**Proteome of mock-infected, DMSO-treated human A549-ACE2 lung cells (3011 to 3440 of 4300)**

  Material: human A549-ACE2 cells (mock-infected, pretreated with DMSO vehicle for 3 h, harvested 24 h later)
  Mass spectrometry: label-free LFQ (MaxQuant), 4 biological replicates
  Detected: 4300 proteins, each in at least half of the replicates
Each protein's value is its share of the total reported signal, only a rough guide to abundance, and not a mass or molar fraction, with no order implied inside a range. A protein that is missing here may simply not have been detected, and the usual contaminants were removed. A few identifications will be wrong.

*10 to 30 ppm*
Gene,Accession,Protein name
AAAS,Q9NRG9,Aladin
AAGAB,Q6PD74,Alpha- and gamma-adaptin-binding protein p34
AAK1,Q2M2I8,AP2-associated protein kinase 1
AAR2,Q9Y312,Protein AAR2 homolog
AARS2,Q5JTZ9,"Alanine--tRNA ligase, mitochondrial"
AASDHPPT,Q9NRN7,L-aminoadipate-semialdehyde dehydrogenase-phosphopantetheinyl transferase
ABTB3,A6QL63,Ankyrin repeat- and BTB/POZ domain-containing protein 3
ACSF3,Q4G176,"Malonate--CoA ligase ACSF3, mitochondrial"
ACSL4,O60488,Long-chain-fatty-acid--CoA ligase 4
ACTR10,Q9NZ32,Actin-related protein 10
ACTR1B,P42025,Beta-centractin
AGL,P35573,Glycogen debranching enzyme
AKAP8L,Q9ULX6,A-kinase anchor protein 8-like
ALDH1L2,Q3SY69,Mitochondrial 10-formyltetrahydrofolate dehydrogenase
ALDH6A1,Q02252,"Methylmalonate-semialdehyde/malonate-semialdehyde dehydrogenase [acylating], mitochondrial"
ANAPC7,Q9UJX3,Anaphase-promoting complex subunit 7
ANK1,P16157,Ankyrin-1
ANKRD17,O75179,Ankyrin repeat domain-containing protein 17
APIP,Q96GX9,Methylthioribulose-1-phosphate dehydratase
ARAP1,Q96P48,"Arf-GAP with Rho-GAP domain, ANK repeat and PH domain-containing protein 1"
ARFIP2,P53365,Arfaptin-2
ARIH1,Q9Y4X5,E3 ubiquitin-protein ligase ARIH1
ARMT1,Q9H993,Damage-control phosphatase ARMT1
ASCC1,Q8N9N2,Activating signal cointegrator 1 complex subunit 1
ASCC3,Q8N3C0,Activating signal cointegrator 1 complex subunit 3
ASPSCR1,Q9BZE9,Tether containing UBX domain for GLUT4
ATG3,Q9NT62,Ubiquitin-like-conjugating enzyme ATG3
ATP2C1,P98194,Calcium-transporting ATPase type 2C member 1
ATP6AP1,Q15904,V-type proton ATPase subunit S1
ATP6V1F,Q16864,V-type proton ATPase subunit F
ATPAF1,Q5TC12,ATP synthase mitochondrial F1 complex assembly factor 1
AVEN,Q9NQS1,Cell death regulator Aven
AVL9,Q8NBF6,Late secretory pathway protein AVL9 homolog
BAD,Q92934,Bcl2-associated agonist of cell death
BAG1,Q99933,BAG family molecular chaperone regulator 1
BBC3,Q9BXH1,"Bcl-2-binding component 3, isoforms 1/2"
BCAR1,P56945,Breast cancer anti-estrogen resistance protein 1
BCKDHA,P12694,"2-oxoisovalerate dehydrogenase subunit alpha, mitochondrial"
BCL10,O95999,B-cell lymphoma/leukemia 10
BCL2L1,Q07817,Bcl-2-like protein 1
BCL9L,Q86UU0,B-cell CLL/lymphoma 9-like protein
BOLA1,Q9Y3E2,BolA-like protein 1
BOLA3,Q53S33,BolA-like protein 3
BRAT1,Q6PJG6,Integrator complex assembly factor BRAT1
CADM1,Q9BY67,Cell adhesion molecule 1
CALCOCO2,Q13137,Calcium-binding and coiled-coil domain-containing protein 2
CAMSAP2,Q08AD1,Calmodulin-regulated spectrin-associated protein 2
CAPG,P40121,Macrophage-capping protein
CCDC12,Q8WUD4,Coiled-coil domain-containing protein 12
CCDC43,Q96MW1,Coiled-coil domain-containing protein 43
CCDC51,Q96ER9,Mitochondrial potassium channel
CCDC9,Q9Y3X0,Coiled-coil domain-containing protein 9
CCDC97,Q96F63,Coiled-coil domain-containing protein 97
CCNB1,P14635,G2/mitotic-specific cyclin-B1
CD58,P19256,Lymphocyte function-associated antigen 3
CD81,P60033,CD81 antigen
CDC42EP4,Q9H3Q1,Cdc42 effector protein 4
CDK12,Q9NYV4,Cyclin-dependent kinase 12
CDK5RAP1,Q96SZ6,Mitochondrial tRNA methylthiotransferase CDK5RAP1
CEBPB,P17676,CCAAT/enhancer-binding protein beta
CERT1,Q9Y5P4,Ceramide transfer protein
CETN2,P41208,Centrin-2
CHAMP1,Q96JM3,Chromosome alignment-maintaining phosphoprotein 1
CHCHD1,Q96BP2,Small ribosomal subunit protein mS37
CHD1,O14646,Chromodomain-helicase-DNA-binding protein 1
CHMP6,Q96FZ7,Charged multivesicular body protein 6
CHMP7,Q8WUX9,Charged multivesicular body protein 7
CIAO2A,Q9H5X1,Cytosolic iron-sulfur assembly component 2A
CIAO2B,Q9Y3D0,Cytosolic iron-sulfur assembly component 2B
CLIP2,Q9UDT6,CAP-Gly domain-containing linker protein 2
CMC2,Q9NRP2,COX assembly mitochondrial protein 2 homolog
CMIP,Q8IY22,C-Maf-inducing protein
CNOT2,Q9NZN8,CCR4-NOT transcription complex subunit 2
COG6,Q9Y2V7,Conserved oligomeric Golgi complex subunit 6
COL4A2,P08572,Collagen alpha-2(IV) chain
COMMD10,Q9Y6G5,COMM domain-containing protein 10
COMMD5,Q9GZQ3,COMM domain-containing protein 5
COMTD1,Q86VU5,Catechol O-methyltransferase domain-containing protein 1
COPRS,Q9NQ92,Coordinator of PRMT5 and differentiation stimulator
COX20,Q5RI15,"Cytochrome c oxidase assembly protein COX20, mitochondrial"
CPNE2,Q96FN4,Copine-2
CSNK1D/CSNK1E,P48730,Casein kinase I isoform delta
CTPS2,Q9NRF8,CTP synthase 2
CTSC,P53634,Dipeptidyl peptidase 1
CUL2,Q13617,Cullin-2
CUL5,Q93034,Cullin-5
CUSTOS,Q96C57,Protein CUSTOS
CWC15,Q9P013,Spliceosome-associated protein CWC15 homolog
CYP2S1,Q96SQ9,Cytochrome P450 2S1
DCAF13,Q9NV06,DDB1- and CUL4-associated factor 13
DCAF7,P61962,DDB1- and CUL4-associated factor 7
DCUN1D1,Q96GG9,DCN1-like protein 1
DCUN1D5,Q9BTE7,DCN1-like protein 5
DDX10,Q13206,Probable ATP-dependent RNA helicase DDX10
DDX3Y,O15523,ATP-dependent RNA helicase DDX3Y
DDX51,Q8N8A6,ATP-dependent RNA helicase DDX51
DDX52,Q9Y2R4,Probable ATP-dependent RNA helicase DDX52
DDX55,Q8NHQ9,ATP-dependent RNA helicase DDX55
DERPC,P0CG12,Decreased expression in renal and prostate cancer protein
DGAT1,O75907,Diacylglycerol O-acyltransferase 1
DIP2B,Q9P265,Disco-interacting protein 2 homolog B
DMAP1,Q9NPF5,DNA methyltransferase 1-associated protein 1
DMTN,Q08495,Dematin
DNAJB4,Q9UDY4,DnaJ homolog subfamily B member 4
DNASE2,O00115,Deoxyribonuclease-2-alpha
DNPEP,Q9ULA0,Aspartyl aminopeptidase
DPH5,Q9H2P9,Diphthine methyl ester synthase
DRAP1,Q14919,Dr1-associated corepressor
DUSP12,Q9UNI6,Dual specificity protein phosphatase 12
EHMT1,Q9H9B1,Histone-lysine N-methyltransferase EHMT1
EIF2B5,Q13144,Translation initiation factor eIF2B subunit epsilon
EIF4A2,Q14240,Eukaryotic initiation factor 4A-II
ELMO2,Q96JJ3,Engulfment and cell motility protein 2
ELOA,Q14241,Elongin-A
ELOVL5,Q9NYP7,Very long chain fatty acid elongase 5
EMC3,Q9P0I2,ER membrane protein complex subunit 3
EMC4,Q5J8M3,ER membrane protein complex subunit 4
EMC7,Q9NPA0,Endoplasmic reticulum membrane protein complex subunit 7
EMC9,Q9Y3B6,ER membrane protein complex subunit 9
EML3,Q32P44,Echinoderm microtubule-associated protein-like 3
EP400,Q96L91,E1A-binding protein p400
ERAP1,Q9NZ08,Endoplasmic reticulum aminopeptidase 1
EXOC1,Q9NV70,Exocyst complex component 1
EXOC5,O00471,Exocyst complex component 5
EXOSC4,Q9NPD3,Exosome complex component RRP41
FAM114A2,Q9NRY5,Protein FAM114A2
FAM120C,Q9NX05,Constitutive coactivator of PPAR-gamma-like protein 2
FAM169A,Q9Y6X4,Soluble lamin-associated protein of 75 kDa
FANCI,Q9NVI1,Fanconi anemia group I protein
FAS,P25445,Tumor necrosis factor receptor superfamily member 6
FASTKD5,Q7L8L6,"FAST kinase domain-containing protein 5, mitochondrial"
FGF2,P09038,Fibroblast growth factor 2
FHIP2A,Q5W0V3,FHF complex subunit HOOK interacting protein 2A
FHOD1,Q9Y613,FH1/FH2 domain-containing protein 1
FIP1L1,Q6UN15,Pre-mRNA 3'-end-processing factor FIP1
FLAD1,Q8NFF5,FAD synthase
FOCAD,Q5VW36,Focadhesin
FUNDC2,Q9BWH2,FUN14 domain-containing protein 2
FXYD2,P54710,Sodium/potassium-transporting ATPase subunit gamma
GABPA,Q06546,GA-binding protein alpha chain
GADD45GIP1,Q8TAE8,Large ribosomal subunit protein mL64
GATC,O43716,"Glutamyl-tRNA(Gln) amidotransferase subunit C, mitochondrial"
GCC2,Q8IWJ2,GRIP and coiled-coil domain-containing protein 2
GEMIN4,P57678,Gem-associated protein 4
GGH,Q92820,Gamma-glutamyl hydrolase
GLB1,P16278,Beta-galactosidase
GLRX5,Q86SX6,"Glutaredoxin-related protein 5, mitochondrial"
GMDS,O60547,"GDP-mannose 4,6 dehydratase"
GNAI2,P04899,Guanine nucleotide-binding protein G(i) subunit alpha-2
GOLGA1,Q92805,Golgin subfamily A member 1
GOLGA7,Q7Z5G4,Golgin subfamily A member 7
GOLM2,Q6P4E1,Protein GOLM2
GPRC5C,Q9NQ84,G-protein coupled receptor family C group 5 member C
GTF2B,Q00403,Transcription initiation factor IIB
GTF2E1,P29083,General transcription factor IIE subunit 1
H6PD,O95479,GDH/6PGL endoplasmic bifunctional protein
HDAC1,Q13547,Histone deacetylase 1
HDDC2,Q7Z4H3,5'-deoxynucleotidase HDDC2
HDDC3,Q8N4P3,"Guanosine-3',5'-bis(diphosphate) 3'-pyrophosphohydrolase MESH1"
HDGFL3,Q9Y3E1,Hepatoma-derived growth factor-related protein 3
HEATR5B,Q9P2D3,HEAT repeat-containing protein 5B
HIBCH,Q6NVY1,"3-hydroxyisobutyryl-CoA hydrolase, mitochondrial"
HMCN1,Q96RW7,Hemicentin-1
HSD17B8,Q92506,(3R)-3-hydroxyacyl-CoA dehydrogenase
HSDL1,Q3SXM5,Inactive hydroxysteroid dehydrogenase-like protein 1
HSPA13,P48723,Heat shock 70 kDa protein 13
IBA57,Q5T440,"Iron-sulfur cluster assembly factor IBA57, mitochondrial"
IFI35,P80217,Interferon-induced 35 kDa protein
IFT74,Q96LB3,Intraflagellar transport protein 74 homolog
IGF1R,P08069,Insulin-like growth factor 1 receptor
IMP3,Q9NV31,U3 small nucleolar ribonucleoprotein protein IMP3
INCENP,Q9NQS7,Inner centromere protein
INTS13,Q9NVM9,Integrator complex subunit 13
INTS14,Q96SY0,Integrator complex subunit 14
ISCU,Q9H1K1,Iron-sulfur cluster assembly enzyme ISCU
ITPRIP,Q8IWB1,"Inositol 1,4,5-trisphosphate receptor-interacting protein"
IVD,P26440,"Isovaleryl-CoA dehydrogenase, mitochondrial"
JMJD6,Q6NYC1,Bifunctional arginine demethylase and lysyl-hydroxylase JMJD6
KANK2,Q63ZY3,KN motif and ankyrin repeat domain-containing protein 2
KDM1A,O60341,Lysine-specific histone demethylase 1A
KDSR,Q06136,3-ketodihydrosphingosine reductase
KIAA1217,Q5T5P2,Sickle tail protein homolog
KIF20A,O95235,Kinesin-like protein KIF20A
KIF21A,Q7Z4S6,Kinesin-like protein KIF21A
KIF3A,Q9Y496,Kinesin-like protein KIF3A
KTI12,Q96EK9,Protein KTI12 homolog
L3HYPDH,Q96EM0,Trans-3-hydroxy-L-proline dehydratase
LAMTOR2,Q9Y2Q5,Ragulator complex protein LAMTOR2
LCLAT1,Q6UWP7,Lysocardiolipin acyltransferase 1
LEO1,Q8WVC0,RNA polymerase-associated protein LEO1
LIMCH1,Q9UPQ0,LIM and calponin homology domains-containing protein 1
LNPEP,Q9UIQ6,Leucyl-cystinyl aminopeptidase
LPCAT3,Q6P1A2,Lysophospholipid acyltransferase 5
LSM14B,Q9BX40,Protein LSM14 homolog B
LSM4,Q9Y4Z0,U6 snRNA-associated Sm-like protein LSm4
LTN1,O94822,E3 ubiquitin-protein ligase listerin
LUC7L,Q9NQ29,Putative RNA-binding protein Luc7-like 1
LYPLAL1,Q5VWZ2,Lysophospholipase-like protein 1
LZTFL1,Q9NQ48,Leucine zipper transcription factor-like protein 1
MAK16,Q9BXY0,Protein MAK16 homolog
MAP2K3,P46734,Dual specificity mitogen-activated protein kinase kinase 3
MAP3K7,O43318,Mitogen-activated protein kinase kinase kinase 7
MAPKAPK2,P49137,MAP kinase-activated protein kinase 2
MAPRE3,Q9UPY8,Microtubule-associated protein RP/EB family member 3
MECP2,P51608,Methyl-CpG-binding protein 2
MET,P08581,Hepatocyte growth factor receptor
MID1IP1,Q9NPA3,Mid1-interacting protein 1
MLF2,Q15773,Myeloid leukemia factor 2
MLKL,Q8NB16,Mixed lineage kinase domain-like protein
MLLT11,Q13015,Protein AF1q
MMTAG2,Q9BU76,Multiple myeloma tumor-associated protein 2
MOB4,Q9Y3A3,MOB-like protein phocein
MPG,P29372,DNA-3-methyladenine glycosylase
MRM1,Q6IN84,"rRNA methyltransferase 1, mitochondrial"
MRM3,Q9HC36,"rRNA methyltransferase 3, mitochondrial"
MRPL2,Q5T653,Large ribosomal subunit protein uL2m
MRPL22,Q9NWU5,Large ribosomal subunit protein uL22m
MRPL41,Q8IXM3,Large ribosomal subunit protein mL41
MRPL47,Q9HD33,Large ribosomal subunit protein uL29m
MRPL55,Q7Z7F7,Large ribosomal subunit protein mL55
MRPS11,P82912,Small ribosomal subunit protein uS11m
MRPS12,O15235,Small ribosomal subunit protein uS12m
MRPS15,P82914,Small ribosomal subunit protein uS15m
MRPS18A,Q9NVS2,Large ribosomal subunit protein mL66
MRPS30,Q9NP92,Large ribosomal subunit protein mL65
MT2A/MT1G,P02795,Metallothionein-2
MTA1,Q13330,Metastasis-associated protein MTA1
MTCL1,Q9Y4B5,Microtubule cross-linking factor 1
MTERF3,Q96E29,"Transcription termination factor 3, mitochondrial"
MUL1,Q969V5,Mitochondrial ubiquitin ligase activator of NFKB 1
MYCBP,Q99417,c-Myc-binding protein
MYLK,Q15746,"Myosin light chain kinase, smooth muscle"
MYO6,Q9UM54,Unconventional myosin-VI
NCOA3,Q9Y6Q9,Nuclear receptor coactivator 3
NDFIP1,Q9BT67,NEDD4 family-interacting protein 1
NDUFAF3,Q9BU61,NADH dehydrogenase [ubiquinone] 1 alpha subcomplex assembly factor 3
NDUFB5,O43674,"NADH dehydrogenase [ubiquinone] 1 beta subcomplex subunit 5, mitochondrial"
NDUFC2,O95298,NADH dehydrogenase [ubiquinone] 1 subunit C2
NDUFS8,O00217,"NADH dehydrogenase [ubiquinone] iron-sulfur protein 8, mitochondrial"
NECAP2,Q9NVZ3,Adaptin ear-binding coat-associated protein 2
NECTIN2,Q92692,Nectin-2
NFKBIB,Q15653,NF-kappa-B inhibitor beta
NHSL3,Q9P206,NHS-like protein 3
NIP7,Q9Y221,60S ribosome subunit biogenesis protein NIP7 homolog
NMD3,Q96D46,60S ribosomal export protein NMD3
NMRAL1,Q9HBL8,NmrA-like family domain-containing protein 1
NOC4L,Q9BVI4,Nucleolar complex protein 4 homolog
NOL10,Q9BSC4,Nucleolar protein 10
NOL11,Q9H8H0,Nucleolar protein 11
NOL3,O60936,Nucleolar protein 3
NOL7,Q9UMY1,U3 small nucleolar RNA-associated protein NOL7
NOL8,Q76FK4,Nucleolar protein 8
NOP10,Q9NPE3,H/ACA ribonucleoprotein complex subunit 3
NOP14,P78316,Nucleolar protein 14
NOP53,Q9NZM5,Ribosome biogenesis protein NOP53
NOP9,Q86U38,Nucleolar protein 9
NPEPL1,Q8NDH3,Probable aminopeptidase NPEPL1
NSA2,O95478,Ribosome biogenesis protein NSA2 homolog
NT5C3A,Q9H0P0,Cytosolic 5'-nucleotidase 3A
NUDCD3,Q8IVD9,NudC domain-containing protein 3
NUDT15,Q9NV35,Nucleotide triphosphate diphosphatase NUDT15
NUP43,Q8NFH3,Nucleoporin Nup43
NUP85,Q9BW27,Nuclear pore complex protein Nup85
OCRL,Q01968,Inositol polyphosphate 5-phosphatase OCRL
OSBPL11,Q9BXB4,Oxysterol-binding protein-related protein 11
OTUD6B,Q8N6M0,Deubiquitinase OTUD6B
OXSM,Q9NWU1,"3-oxoacyl-[acyl-carrier-protein] synthase, mitochondrial"
PCCA,P05165,"Propionyl-CoA carboxylase alpha chain, mitochondrial"
PDLIM2,Q96JY6,PDZ and LIM domain protein 2
PDZD11,Q5EBL8,PDZ domain-containing protein 11
PEX11B,O96011,Peroxisomal membrane protein 11B
PEX5,P50542,Peroxisomal targeting signal 1 receptor
PHIP,Q8WWQ0,PH-interacting protein
PHRF1,Q9P1Y6,PHD and RING finger domain-containing protein 1
PHYH,O14832,"Phytanoyl-CoA dioxygenase, peroxisomal"
PIH1D1,Q9NWS0,PIH1 domain-containing protein 1
PIP4K2B,P78356,Phosphatidylinositol 5-phosphate 4-kinase type-2 beta
PIP4P1,Q86T03,"Type 1 phosphatidylinositol 4,5-bisphosphate 4-phosphatase"
PKN2,Q16513,Serine/threonine-protein kinase N2
PML,P29590,Protein PML
PNPLA6,Q8IY17,Patatin-like phospholipase domain-containing protein 6
POFUT1,Q9H488,GDP-fucose protein O-fucosyltransferase 1
POLD3,Q15054,DNA polymerase delta subunit 3
POLR2G,P62487,DNA-directed RNA polymerase II subunit RPB7
POM121C/POM121,A8CG34,Nuclear envelope pore membrane protein POM 121C
PPIC,P45877,Peptidyl-prolyl cis-trans isomerase C
PPIL4,Q8WUA2,Peptidyl-prolyl cis-trans isomerase-like 4
PPM1F,P49593,Protein phosphatase 1F
PPP1R18,Q6NYC8,Phostensin
PPP2R1B,P30154,Serine/threonine-protein phosphatase 2A 65 kDa regulatory subunit A beta isoform
PRC1,O43663,Protein regulator of cytokinesis 1
PRIM1,P49642,DNA primase small subunit
PSMB9,P28065,Proteasome subunit beta type-9
PSME4,Q14997,Proteasome activator complex subunit 4
PTP4A1,Q93096,Protein tyrosine phosphatase type IVA 1
PTPN2,P17706,Tyrosine-protein phosphatase non-receptor type 2
PURA,Q00577,Transcriptional activator protein Pur-alpha
PURB,Q96QR8,Transcriptional regulator protein Pur-beta
QRSL1,Q9H0R6,"Glutamyl-tRNA(Gln) amidotransferase subunit A, mitochondrial"
RAB13,P51153,Ras-related protein Rab-13
RAB9A,P51151,Ras-related protein Rab-9A
RABEP1,Q15276,Rab GTPase-binding effector protein 1
RABL3,Q5HYI8,Rab-like protein 3
RAD23A,P54725,UV excision repair protein RAD23 homolog A
RAPH1,Q70E73,Ras-associated and pleckstrin homology domains-containing protein 1
RBBP9,O75884,Serine hydrolase RBBP9
RBM12B,Q8IXT5,RNA-binding protein 12B
RBM19,Q9Y4C8,Probable RNA-binding protein 19
RBM33,Q96EV2,RNA-binding protein 33
RBM7,Q9Y580,RNA-binding protein 7
RBX1,P62877,E3 ubiquitin-protein ligase RBX1
RDH13,Q8NBN7,Retinol dehydrogenase 13
RER1,O15258,Protein RER1
REXO2,Q9Y3B8,"Oligoribonuclease, mitochondrial"
RHOT2,Q8IXI1,Mitochondrial Rho GTPase 2
RIF1,Q5UIP0,Telomere-associated protein RIF1
RIOK3,O14730,Serine/threonine-protein kinase RIO3
RNASEH2A,O75792,Ribonuclease H2 subunit A
RNF114,Q9Y508,E3 ubiquitin-protein ligase RNF114
RNF181,Q9P0P0,E3 ubiquitin-protein ligase RNF181
RNF2,Q99496,E3 ubiquitin-protein ligase RING2
RP2,O75695,Protein XRP2
RPF2,Q9H7B2,Ribosome production factor 2 homolog
RPP38,P78345,Ribonuclease P protein subunit p38
RRAGC/RRAGD,Q9HB90,Ras-related GTP-binding protein C
RRM2B,Q7LG56,Ribonucleoside-diphosphate reductase subunit M2 B
RSRC2,Q7L4I2,Arginine/serine-rich coiled-coil protein 2
RTCA,O00442,RNA 3'-terminal phosphate cyclase
RTF1,Q92541,RNA polymerase-associated protein RTF1 homolog
RTN4IP1,Q8WWV3,"NAD(P)H oxidoreductase RTN4IP1, mitochondrial"
SAAL1,Q96ER3,Protein SAAL1
SACM1L,Q9NTJ5,Phosphatidylinositol-3-phosphatase SAC1
SAMHD1,Q9Y3Z3,Deoxynucleoside triphosphate triphosphohydrolase SAMHD1
SCAMP4,Q969E2,Secretory carrier-associated membrane protein 4
SCRN2,Q96FV2,Secernin-2
SDAD1,Q9NVU7,Protein SDA1 homolog
SENP3,Q9H4L4,Sentrin-specific protease 3
SERF2,P84101,Small EDRK-rich factor 2
SGPP1,Q9BX95,Sphingosine-1-phosphate phosphatase 1
SH3BP4,Q9P0V3,SH3 domain-binding protein 4
SIRPA/SIRPB1,P78324,Tyrosine-protein phosphatase non-receptor type substrate 1
SIRT3,Q9NTG7,"NAD-dependent protein deacetylase sirtuin-3, mitochondrial"
SLC1A4,P43007,Neutral amino acid transporter A
SLC35E1,Q96K37,Solute carrier family 35 member E1
SLC4A7,Q9Y6M7,Sodium bicarbonate cotransporter 3
SLX9,Q9NSI2,Ribosome biogenesis protein SLX9 homolog
SMARCA2,P51531,SWI/SNF-related matrix-associated actin-dependent regulator of chromatin subfamily A member 2
SMARCB1,Q12824,SWI/SNF-related matrix-associated actin-dependent regulator of chromatin subfamily B member 1
SMARCD1,Q96GM5,SWI/SNF-related matrix-associated actin-dependent regulator of chromatin subfamily D member 1
SMC6,Q96SB8,Structural maintenance of chromosomes protein 6
SMG8,Q8ND04,Nonsense-mediated mRNA decay factor SMG8
SMG9,Q9H0W8,Nonsense-mediated mRNA decay factor SMG9
SNX15,Q9NRS6,Sorting nexin-15
SNX4,O95219,Sorting nexin-4
SNX8,Q9Y5X2,Sorting nexin-8
SOAT1,P35610,Sterol O-acyltransferase 1
SP1,P08047,Transcription factor Sp1
SPATS2,Q86XZ4,Spermatogenesis-associated serine-rich protein 2
SPTLC2,O15270,Serine palmitoyltransferase 2
SRFBP1,Q8NEF9,Serum response factor-binding protein 1
SRPK2,P78362,SRSF protein kinase 2
SRSF5,Q13243,Serine/arginine-rich splicing factor 5
STK10,O94804,Serine/threonine-protein kinase 10
STK38,Q15208,Serine/threonine-protein kinase 38
STK4,Q13043,Serine/threonine-protein kinase 4
STRN4,Q9NRL3,Striatin-4
STX16,O14662,Syntaxin-16
STXBP2,Q15833,Syntaxin-binding protein 2
SUN2,Q9UH99,SUN domain-containing protein 2
SUPT4H1,P63272,Transcription elongation factor SPT4
SURF6,O75683,Surfeit locus protein 6
SZRD1,Q7Z422,SUZ RNA-binding domain-containing
TAF9/TAF9B,Q16594,Transcription initiation factor TFIID subunit 9
TCIRG1,Q13488,V-type proton ATPase 116 kDa subunit a 3
TFPI2,P48307,Tissue factor pathway inhibitor 2
TGFBR2,P37173,TGF-beta receptor type-2
THEM6,Q8WUY1,Protein THEM6
THNSL1,Q8IYQ7,Threonine synthase-like 1
TIA1,P31483,Cytotoxic granule associated RNA binding protein TIA1
TIMM17B,O60830,Mitochondrial import inner membrane translocase subunit Tim17-B
TMED5,Q9Y3A6,Transmembrane emp24 domain-containing protein 5
TMED7/TICAM2,Q9Y3B3,Transmembrane emp24 domain-containing protein 7
TMEM192,Q8IY95,Transmembrane protein 192
TMEM59,Q9BXS4,Transmembrane protein 59
TMEM9,Q9P0T7,Proton-transporting V-type ATPase complex assembly regulator TMEM9
TOR1A,O14656,Torsin-1A
TOR3A,Q9H497,Torsin-3A
TPRKB,Q9Y3C4,EKC/KEOPS complex subunit TPRKB
TRIM32,Q13049,E3 ubiquitin-protein ligase TRIM32
TRIM33,Q9UPN9,E3 ubiquitin-protein ligase TRIM33
TRIM65,Q6PJ69,E3 ubiquitin-protein ligase TRIM65
TRIP4,Q15650,Activating signal cointegrator 1
TRMT1,Q9NXH9,tRNA (guanine(26)-N(2))-dimethyltransferase
TSEN15,Q8WW01,tRNA-splicing endonuclease subunit Sen15
TTC27,Q6P3X3,Tetratricopeptide repeat protein 27
TTC4,O95801,Tetratricopeptide repeat protein 4
TUBB4A,P04350,Tubulin beta-4A chain
TXLNG,Q9NUQ3,Gamma-taxilin
TXN2,Q99757,"Thioredoxin, mitochondrial"
UBAC2,Q8NBM4,Ubiquitin-associated domain-containing protein 2
UBE2D1/UBE2D4,P51668,Ubiquitin-conjugating enzyme E2 D1
UBL5,Q9BZL1,Ubiquitin-like protein 5
UBR7,Q8N806,Putative E3 ubiquitin-protein ligase UBR7
UEVLD,Q8IX04,Ubiquitin-conjugating enzyme E2 variant 3
UHRF1,Q96T88,E3 ubiquitin-protein ligase UHRF1
UNC119B,A6NIH7,Protein unc-119 homolog B
UPF3B,Q9BZI7,Regulator of nonsense transcripts 3B
URI1,O94763,Unconventional prefoldin RPB5 interactor 1
UROD,P06132,Uroporphyrinogen decarboxylase
USP19,O94966,Ubiquitin carboxyl-terminal hydrolase 19
USP24,Q9UPU5,Ubiquitin carboxyl-terminal hydrolase 24
USP3,Q9Y6I4,Ubiquitin carboxyl-terminal hydrolase 3
UTP11,Q9Y3A2,Probable U3 small nucleolar RNA-associated protein 11
UTP25,Q68CQ4,U3 small nucleolar RNA-associated protein 25 homolog
VAMP7,P51809,Vesicle-associated membrane protein 7
VARS2,Q5ST30,"Valine--tRNA ligase, mitochondrial"
VPS33A,Q96AX1,Vacuolar protein sorting-associated protein 33A
VPS51,Q9UID3,Vacuolar protein sorting-associated protein 51 homolog
VWA8,A3KMH1,von Willebrand factor A domain-containing protein 8
WAC,Q9BTA9,WW domain-containing adapter protein with coiled-coil
WDR18,Q9BV38,WD repeat-containing protein 18
WDR33,Q9C0J8,pre-mRNA 3' end processing protein WDR33
WFS1,O76024,Wolframin
WIPF2,Q8TF74,WAS/WASL-interacting protein family member 2
WIZ,O95785,Protein Wiz
XPC,Q01831,DNA repair protein complementing XP-C cells
YTHDC1,Q96MU7,YTH domain-containing protein 1
ZC3HC1,Q86WB0,Zinc finger C3HC-type protein 1
ZNF512,Q96ME7,Zinc finger protein 512
ZNHIT2,Q9UHR6,Zinc finger HIT domain-containing protein 2